Proteins in pooled mouse urine from control, cilastatin-treated and megalin-deficient mice

Urine was collected from conditional megalin knockout mice, from C57BL/6J mice given cilastatin or vehicle, and from controls, and the samples were analysed together as one pool. Megalin is an endocytic receptor on kidney proximal tubule cells that takes back filtered plasma proteins from the tubular fluid. Cilastatin, a renal dipeptidase inhibitor, has been reported to interfere with this uptake.

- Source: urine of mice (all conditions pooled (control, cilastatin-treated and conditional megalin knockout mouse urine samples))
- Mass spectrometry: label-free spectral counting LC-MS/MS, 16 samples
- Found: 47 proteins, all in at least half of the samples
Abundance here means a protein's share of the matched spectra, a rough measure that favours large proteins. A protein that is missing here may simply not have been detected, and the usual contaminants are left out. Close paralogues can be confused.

Mup11: 310000 ppm; Alb: 110000 ppm; Egf: 90000 ppm; Mup20: 79000 ppm; Umod: 57000 ppm, seen in 15 of 16; Mup3: 54000 ppm; Mup17: 26000 ppm, seen in 15 of 16; Mep1a: 26000 ppm, seen in 11 of 16; Klk1: 23000 ppm; Mup2: 19000 ppm; Tf: 18000 ppm, seen in 10 of 16; Amy2a5: 15000 ppm, seen in 11 of 16; Serpina1d: 12000 ppm, seen in 12 of 16; Hpx: 11000 ppm, seen in 10 of 16; Mup1: 10000 ppm; Leg1: 10000 ppm, seen in 12 of 16; Pzp: 7800 ppm, seen in 10 of 16.
Ambp: 7300 ppm, seen in 13 of 16; Mup8: 6300 ppm, seen in 13 of 16; Napsa: 5900 ppm, seen in 14 of 16; Kng2: 5100 ppm, seen in 9 of 16; Ptgds: 4800 ppm, seen in 14 of 16; Dnase1: 4700 ppm, seen in 13 of 16; Cfd: 4300 ppm, seen in 12 of 16; Mup21: 4200 ppm, seen in 10 of 16; Serpina1a: 4200 ppm, seen in 12 of 16; Serpina3k: 3500 ppm, seen in 8 of 16; Gsn: 2800 ppm, seen in 8 of 16; Qsox1: 2400 ppm, seen in 8 of 16; Cdh1: 2400 ppm, seen in 8 of 16; Clu: 2200 ppm, seen in 12 of 16; Jup: 2100 ppm, seen in 8 of 16; Rps27a: 2000 ppm, seen in 14 of 16; Gc: 1900 ppm, seen in 8 of 16.
Hexb: 1800 ppm, seen in 8 of 16; Lrg1: 1800 ppm, seen in 8 of 16; Mep1b: 1700 ppm, seen in 9 of 16; Serpina1b: 1500 ppm, seen in 10 of 16; Fn1: 1500 ppm, seen in 11 of 16; Ca1: 1400 ppm, seen in 8 of 16; Lyz2: 1300 ppm, seen in 9 of 16; B2m: 1200 ppm, seen in 10 of 16; Gapdh: 1200 ppm, seen in 10 of 16; Actg1: 1100 ppm, seen in 8 of 16; Lamp2: 990 ppm, seen in 8 of 16; Cst3: 890 ppm, seen in 9 of 16; Obp2a: 590 ppm, seen in 8 of 16.

Major urinary proteins, the lipocalins that mice excrete in large amounts as pheromone carriers, lead the list, followed by albumin and two kidney-derived proteins, epidermal growth factor precursor and uromodulin. Small plasma proteins that the proximal tubule normally reclaims, such as AMBP, beta-2-microglobulin and cystatin C, are also detected. Because the pool includes animals with impaired tubular uptake, filtered plasma proteins are probably more prominent here than in ordinary mouse urine. Values are each protein's share of all spectral counts, not absolute amounts.